== FAH Fumarylacetoacetase, Gallus gallus [F1NYW8] ==

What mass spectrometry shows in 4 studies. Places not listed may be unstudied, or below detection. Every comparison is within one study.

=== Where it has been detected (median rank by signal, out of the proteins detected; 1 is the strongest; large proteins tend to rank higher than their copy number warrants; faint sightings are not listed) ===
  liver	no. 270 of 3300 (2 studies, 73 to 460)

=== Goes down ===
  blood plasma of Ross 308 broiler chickens; resilient vs susceptible birds, 48 h after H7N1 HPAIV infection: quantified only in susceptible 48 h (n=2)

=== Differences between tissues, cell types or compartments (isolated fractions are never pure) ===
  Gallus gallus embryo cells; migrasomes (collagen) vs cell body: 2.6× lower (n=3)
  Gallus gallus embryo cells; migrasomes (trypsin) vs cell body: 2.2× lower (n=2)